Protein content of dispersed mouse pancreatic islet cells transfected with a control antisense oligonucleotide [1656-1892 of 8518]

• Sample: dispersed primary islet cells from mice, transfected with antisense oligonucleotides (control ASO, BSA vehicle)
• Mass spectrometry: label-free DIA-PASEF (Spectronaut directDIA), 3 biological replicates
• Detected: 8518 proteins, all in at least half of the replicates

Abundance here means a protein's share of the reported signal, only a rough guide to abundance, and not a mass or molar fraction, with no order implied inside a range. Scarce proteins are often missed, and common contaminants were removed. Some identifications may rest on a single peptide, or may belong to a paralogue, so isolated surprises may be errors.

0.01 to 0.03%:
• Abca14 ATP-binding cassette, sub-family A member 14 [E9Q8F8]
• Abhd12 Lysophosphatidylserine lipase ABHD12 [Q99LR1]
• Acsl1 Long-chain-fatty-acid--CoA ligase 1 [P41216]
• Adam9 Disintegrin and metalloproteinase domain-containing protein 9 [Q61072]
• Agk Acylglycerol kinase, mitochondrial [Q9ESW4]
• Ago4 Protein argonaute-4 [Q8CJF8]
• Ahcyl1 S-adenosylhomocysteine hydrolase-like protein 1 [Q80SW1]
• Aimp1 Aminoacyl tRNA synthase complex-interacting multifunctional protein 1 [P31230]
• Aimp2 Aminoacyl tRNA synthase complex-interacting multifunctional protein 2 [Q8R010]
• Aip AH receptor-interacting protein [O08915]
• Ak3 GTP:AMP phosphotransferase AK3, mitochondrial [Q9WTP7]
• Alyref2 Aly/REF export factor 2 [G3X9I4]
• Anp32e Acidic leucine-rich nuclear phosphoprotein 32 family member E [P97822]
• Ap1m2 AP-1 complex subunit mu-2 [Q9WVP1]
• Ap1s2 AP-1 complex subunit sigma-2 [Q9DB50]
• Arg1 Arginase-1 [Q61176]
• Arglu1 Arginine and glutamate-rich protein 1 [Q3UL36]
• Arhgef11 Rho guanine nucleotide exchange factor 11 [E9Q0A3]
• Ass1 Argininosuccinate synthase [P16460]
• Atg7 Ubiquitin-like modifier-activating enzyme ATG7 [A0A0A0MQN4]
• Atp6ap1 V-type proton ATPase subunit S1 [Q9R1Q9]
• Atxn10 Ataxin-10 [P28658]
• Atxn2l Ataxin 2-like [Q3TGG2]
• Bzw2 eIF5-mimic protein 1 [Q91VK1]
• C1galt1c1 C1GALT1-specific chaperone 1 [Q9JMG2]
• Cab39l Calcium-binding protein 39-like [Q9DB16]
• Cdc37 Hsp90 co-chaperone Cdc37 [Q61081]
• Cdc42bpa Serine/threonine-protein kinase MRCK alpha [Q3UU96]
• Cela2a Chymotrypsin-like elastase family member 2A [P05208]
• Clint1 Clathrin interactor 1 [Q5SUH6]
• Cln5 Bis(monoacylglycero)phosphate synthase CLN5 [Q3UMW8]
• Cln6 Ceroid-lipofuscinosis, neuronal 6 [Q3U466]
• Cntnap2 Contactin associated protein-like 2 [E9QNF7]
• Colgalt1 Procollagen galactosyltransferase 1 [Q8K297]
• Copg2 Coatomer subunit gamma-2 [Q9QXK3]
• Cops5 COP9 signalosome complex subunit 5 [O35864]
• Cpne3 Copine-3 [Q8BT60]
• Cr1l Complement component receptor 1-like protein [Q64735]
• Csnk2b Casein kinase II subunit beta [P67871]
• Cyfip1 Cytoplasmic FMR1-interacting protein 1 [Q7TMB8]
• Dctn4 Dynactin subunit 4 [Q8CBY8]
• Ddrgk1 DDRGK domain-containing protein 1 [Q80WW9]
• Dglucy D-glutamate cyclase, mitochondrial [Q8BH86]
• Dhcr7 7-dehydrocholesterol reductase [O88455]
• Dhdh Trans-1,2-dihydrobenzene-1,2-diol dehydrogenase [Q9DBB8]
• Dhx30 ATP-dependent RNA helicase DHX30 [Q99PU8]
• Dmxl2 Dmx-like 2 [B0V2P5]
• Dync1i2 Cytoplasmic dynein 1 intermediate chain 2 [Q3TPJ8]
• Echdc2 Enoyl-CoA hydratase domain-containing protein 2, mitochondrial [Q3TLP5]
• Eif2s3y Eukaryotic translation initiation factor 2 subunit 3, Y-linked [Q9Z0N2]
• Exoc3 Exocyst complex component 3 [Q6KAR6]
• FAM120A Constitutive coactivator of PPAR-gamma-like protein 1 [Q6A0A9]
• Farp1 FERM, ARHGEF and pleckstrin domain-containing protein 1 [F8VPU2]
• Fbp1 Fructose-1,6-bisphosphatase 1 [Q9QXD6]
• Fitm2 Acyl-coenzyme A diphosphatase FITM2 [P59266]
• Fkbp3 Peptidyl-prolyl cis-trans isomerase FKBP3 [Q62446]
• Flot2 Flotillin-2 [Q60634]
• Fxr1 RNA-binding protein FXR1 [Q61584]
• G3bp2 Ras GTPase-activating protein-binding protein 2 [P97379]
• Gapvd1 GTPase-activating protein and VPS9 domain-containing protein 1 [Q6PAR5]
• Gdap1 Ganglioside-induced differentiation-associated protein 1 [O88741]
• Gfm1 Elongation factor G, mitochondrial [Q8K0D5]
• Gmpr2 GMP reductase 2 [Q99L27]
• Gna13 Guanine nucleotide-binding protein subunit alpha-13 [P27601]
• Golgb1 Golgin B1 [E9PVZ8]
• Gtf2i General transcription factor II I [Q3UHU8]
• H2-T23 H-2 class I histocompatibility antigen, D-37 alpha chain [P06339]
• Hdgfl3 Hepatoma-derived growth factor-related protein 3 [Q9JMG7]
• Herc4 Probable E3 ubiquitin-protein ligase HERC4 [Q6PAV2]
• Hgsnat Heparan-alpha-glucosaminide N-acetyltransferase [Q3UDW8]
• Hint1 Adenosine 5'-monophosphoramidase HINT1 [P70349]
• Iah1 Isoamyl acetate-hydrolyzing esterase 1 homolog [Q9DB29]
• Inpp4a phosphatidylinositol-3,4-bisphosphate 4-phosphatase [F6V2U0]
• Itpr3 Inositol 1,4,5-trisphosphate-gated calcium channel ITPR3 [P70227]
• Khdrbs3 KH domain-containing, RNA-binding, signal transduction-associated protein 3 [Q9R226]
• Kiaa2013 Uncharacterized protein KIAA2013 [Q91X21]
• Lpin3 Phosphatidate phosphatase LPIN3 [Q99PI4]
• Lrrc40 Leucine-rich repeat-containing protein 40 [Q9CRC8]
• Magoh Protein mago nashi homolog [P61327]
• Mat1a S-adenosylmethionine synthase isoform type-1 [Q91X83]
• Mbnl2 Muscleblind like splicing factor 2 [A0A2I3BRX8]
• Mcts1 Malignant T-cell-amplified sequence 1 [Q9DB27]
• Mgat2 Alpha-1,6-mannosyl-glycoprotein 2-beta-N-acetylglucosaminyltransferase [Q921V5]
• Msmo1 Methylsterol monooxygenase 1 [Q9CRA4]
• mt-Co3 Cytochrome c oxidase subunit 3 [P00416]
• Mt-Cyb Cytochrome b [P00158]
• Mtnd4 NADH-ubiquinone oxidoreductase chain 4 [P03911]
• Myo18a Unconventional myosin-XVIIIa [Q9JMH9]
• Naa15 N(alpha)-acetyltransferase 15, NatA auxiliary subunit [G3X8Y3]
• Naa50 N-alpha-acetyltransferase 50 [Q6PGB6]
• Nampt Nicotinamide phosphoribosyltransferase [Q99KQ4]
• Ncam1 Neural cell adhesion molecule 1 [P13595]
• Ncbp1 Nuclear cap-binding protein subunit 1 [Q3UYV9]
• Ndufa2 NADH dehydrogenase [ubiquinone] 1 alpha subcomplex subunit 2 [Q9CQ75]
• Ndufb11 NADH dehydrogenase [ubiquinone] 1 beta subcomplex subunit 11, mitochondrial [O09111]
• Nedd4l HECT-type E3 ubiquitin transferase [A0A494BAG2]
• Nt5c2 Cytosolic purine 5'-nucleotidase [Q3V1L4]
• Nt5dc3 5'-nucleotidase domain-containing protein 3 [Q3UHB1]
• Nudt7 Peroxisomal coenzyme A diphosphatase NUDT7 [Q99P30]
• Nup50 Nuclear pore complex protein Nup50 [Q9JIH2]
• Oat Ornithine aminotransferase, mitochondrial [P29758]
• Pacs1 Phosphofurin acidic cluster sorting protein 1 [Q8K212]
• Pak1 non-specific serine/threonine protein kinase [G5E884]
• Pcbp3 Poly(rC)-binding protein 3 [P57722]
• Pex14 Peroxisomal membrane protein PEX14 [Q9R0A0]
• Pick1 PRKCA-binding protein [E9PUZ5]
• Pik3r4 Phosphoinositide 3-kinase regulatory subunit 4 [Q8VD65]
• Pithd1 PITH domain-containing protein 1 [Q8BWR2]
• Plcl2 Inactive phospholipase C-like protein 2 [Q8K394]
• Poldip2 Polymerase delta-interacting protein 2 [Q91VA6]
• Ppa2 Inorganic pyrophosphatase 2, mitochondrial [Q91VM9]
• Ppp2r2a Serine/threonine-protein phosphatase 2A 55 kDa regulatory subunit B alpha isoform [Q6P1F6]
• Ppp3cb Serine/threonine-protein phosphatase 2B catalytic subunit beta isoform [P48453]
• Ppp6r3 Serine/threonine-protein phosphatase 6 regulatory subunit 3 [Q922D4]
• Prkag1 5'-AMP-activated protein kinase subunit gamma-1 [O54950]
• Prps1l1 ribose-phosphate diphosphokinase [Q8C5R8]
• Prpsap2 Phosphoribosyl pyrophosphate synthase-associated protein 2 [Q8R574]
• Psmb2 Proteasome subunit beta type-2 [Q9R1P3]
• Ptpn11 Tyrosine-protein phosphatase non-receptor type 11 [P35235]
• Ptprg Receptor-type tyrosine-protein phosphatase gamma [Q05909]
• Pygb Glycogen phosphorylase, brain form [Q8CI94]
• Rab5b Ras-related protein Rab-5B [P61021]
• Rars2 Probable arginine--tRNA ligase, mitochondrial [Q3U186]
• Raver1 Ribonucleoprotein PTB-binding 1 [Q9CW46]
• Rcc2 Protein RCC2 [Q8BK67]
• Retreg3 Reticulophagy regulator 3 [Q9CQV4]
• Rfk Riboflavin kinase [Q8CFV9]
• Rhot1 Mitochondrial Rho GTPase 1 [Q8BG51]
• Rmdn3 Regulator of microtubule dynamics protein 3 [Q3UJU9]
• Rnf14 E3 ubiquitin-protein ligase RNF14 [Q9JI90]
• Rplp2 Large ribosomal subunit protein P2 [P99027]
• Rps10 Small ribosomal subunit protein eS10 [P63325]
• Rufy1 RUN and FYVE domain-containing protein 1 [Q8BIJ7]
• Rwdd4 RWD domain-containing protein 4 [Q9CPR1]
• Sae1 SUMO-activating enzyme subunit 1 [Q9R1T2]
• Saraf Store-operated calcium entry-associated regulatory factor [Q8R3Q0]
• Sdk2 Protein sidekick-2 [Q6V4S5]
• Sel1l Protein sel-1 homolog 1 [Q9Z2G6]
• Selenbp1 Methanethiol oxidase [P17563]
• Sez6l2 Seizure 6-like protein 2 [Q4V9Z5]
• Sf1 Splicing factor 1 [D3YZC9]
• Slc25a22 Mitochondrial glutamate carrier 1 [Q9D6M3]
• Slc35b1 Solute carrier family 35 member B1 [P97858]
• Smchd1 Structural maintenance of chromosomes flexible hinge domain-containing protein 1 [Q6P5D8]
• Snrpd1 Small nuclear ribonucleoprotein Sm D1 [P62315]
• Snrpg Small nuclear ribonucleoprotein G [P62309]
• Snu13 NHP2-like protein 1 [Q9D0T1]
• Sphkap SPHK1 interactor, AKAP domain containing [E9PUC4]
• Srsf10 Serine/arginine-rich splicing factor 10 [Q9R0U0]
• Strn4 Striatin-4 [P58404]
• Sts Steryl-sulfatase [P50427]
• Stx4 Syntaxin-4 [P70452]
• Tha1 L-threonine aldolase [Q6XPS7]
• Thrap3 Thyroid hormone receptor-associated protein 3 [Q569Z6]
• Tmem14c Transmembrane protein 14C [Q9CQN6]
• Tom1l2 TOM1-like protein 2 [Q5SRX1]
• Tomm40 Mitochondrial import receptor subunit TOM40 homolog [Q9QYA2]
• Top1 DNA topoisomerase 1 [Q04750]
• Tor1b Torsin-1B [Q9ER41]
• Tra2a Transformer-2 protein homolog alpha [Q6PFR5]
• Tram1 Translocating chain-associated membrane protein 1 [Q91V04]
• Trim25 E3 ubiquitin/ISG15 ligase TRIM25 [Q61510]
• Tti2 TELO2-interacting protein 2 [Q8BGV4]
• Ube3a Ubiquitin-protein ligase E3A [O08759]
• Ufsp2 Ufm1-specific protease 2 [Q99K23]
• Ugp2 UTP--glucose-1-phosphate uridylyltransferase [Q91ZJ5]
• Uqcc1 Ubiquinol-cytochrome c reductase complex assembly factor 1 [Q9CWU6]
• Usp47 Ubiquitin carboxyl-terminal hydrolase 47 [Q8BY87]
• Utrn Utrophin [E9Q6R7]
• Uxs1 UDP-glucuronic acid decarboxylase 1 [Q91XL3]
• Vamp8 Vesicle-associated membrane protein 8 [O70404]
• Vps53 Vacuolar protein sorting-associated protein 53 homolog [Q8CCB4]
• Wdr11 WD repeat domain 11 [G5E8J3]
• Xrcc6 X-ray repair complementing defective repair in Chinese hamster cells 6 [A0A0R4J187]
• Yipf4 Protein YIPF4 [Q8C407]
• Yme1l1 ATP-dependent zinc metalloprotease YME1L1 [O88967]
• Ythdf2 YTH domain-containing family protein 2 [Q91YT7]
• Zc3h11a Zinc finger CCCH domain-containing protein 11A [Q6NZF1]

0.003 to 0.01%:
• Acbd5 Acyl-CoA-binding domain-containing protein 5 [Q5XG73]
• Acot2 Acyl-coenzyme A thioesterase 2, mitochondrial [Q9QYR9]
• Adss2 Adenylosuccinate synthetase isozyme 2 [P46664]
• Arl2 ADP-ribosylation factor-like protein 2 [Q9D0J4]
• Arpc5 Actin-related protein 2/3 complex subunit 5 [Q9CPW4]
• C1qc Complement C1q subcomponent subunit C [Q02105]
• Cadps2 Calcium-dependent secretion activator 2 [Q8BYR5]
• Capns1 Calpain small subunit 1 [O88456]
• Cbr4 3-oxoacyl-[acyl-carrier-protein] reductase [Q91VT4]
• Cdc23 Cell division cycle protein 23 homolog [Q8BGZ4]
• Chd4 DNA helicase [E9QAS4]
• Cnpy4 Protein canopy homolog 4 [Q8BQ47]
• Cog7 Conserved oligomeric Golgi complex subunit 7 [A0A0R4J0Q9]
• Cops6 COP9 signalosome complex subunit 6 [O88545]
• Cops7a COP9 signalosome complex subunit 7a [Q9CZ04]
• Ctrb1 Chymotrypsinogen B [Q9CR35]
• Dock7 Dedicator of cytokinesis protein 7 [Q8R1A4]
• Exoc6b Exocyst complex component 6B [A6H5Z3]
• Faf1 FAS-associated factor 1 [P54731]
• Fbl rRNA 2'-O-methyltransferase fibrillarin [P35550]
• Flad1 FAD synthase [Q8R123]
• Fmr1 Fragile X messenger ribonucleoprotein 1 [P35922]
• Glrx3 Glutaredoxin-3 [Q9CQM9]
• Golga4 Golgin subfamily A member 4 [Q91VW5]
• Htatip2 Protein HTATIP2 [Q9Z2G9]
• Idi1 Isopentenyl-diphosphate Delta-isomerase 1 [P58044]
• Kat8 Histone acetyltransferase KAT8 [Q9D1P2]
• Lrrc8d Volume-regulated anion channel subunit LRRC8D [Q8BGR2]
• Lztfl1 Leucine zipper transcription factor-like protein 1 [Q9JHQ5]
• Mapt Microtubule-associated protein tau [P10637]
• Mybbp1a Myb-binding protein 1A [Q7TPV4]
• Nisch Nischarin [Q80TM9]
• Nop58 Nucleolar protein 58 [Q6DFW4]
• Nudc Nuclear migration protein nudC [O35685]
• Nup37 Nucleoporin Nup37 [Q9CWU9]
• Oga Protein O-GlcNAcase [Q9EQQ9]
• Pecr Peroxisomal trans-2-enoyl-CoA reductase [Q99MZ7]
• Peg3 Paternally-expressed gene 3 protein [Q3URU2]
• Pip4p1 Type 1 phosphatidylinositol 4,5-bisphosphate 4-phosphatase [Q3TWL2]
• Plec Plectin [Q9QXS1]
• Ppp4c Serine/threonine-protein phosphatase 4 catalytic subunit [P97470]
• Prpf4 U4/U6 small nuclear ribonucleoprotein Prp4 [Q9DAW6]
• Prxl2b Prostamide/prostaglandin F synthase [Q9DB60]
• Qpctl Glutaminyl-peptide cyclotransferase-like protein [Q8BH73]
• Rabl6 Rab-like protein 6 [Q5U3K5]
• Rigi Antiviral innate immune response receptor RIG-I [Q6Q899]
• Rprd2 Regulation of nuclear pre-mRNA domain-containing protein 2 [Q6NXI6]
• Rps26 Small ribosomal subunit protein eS26 [P62855]
• Snw1 SNW domain-containing protein 1 [Q9CSN1]
• Ssr2 Translocon-associated protein subunit beta [Q9CPW5]
• Thnsl1 Threonine synthase-like 1 [Q8BH55]
• Tmem106b Transmembrane protein 106B [Q80X71]
• Tmtc3 dolichyl-phosphate-mannose--protein mannosyltransferase [G5E8C4]
• Tsnax Translin-associated protein X [Q9QZE7]
• Tspan8 Tetraspanin-8 [Q8R3G9]
• Txndc17 Thioredoxin domain-containing protein 17 [Q9CQM5]
• U2af1 Splicing factor U2AF 35 kDa subunit [Q9D883]
• Ube2k Ubiquitin-conjugating enzyme E2 K [P61087]
• Wnk1 Serine/threonine-protein kinase WNK1 [P83741]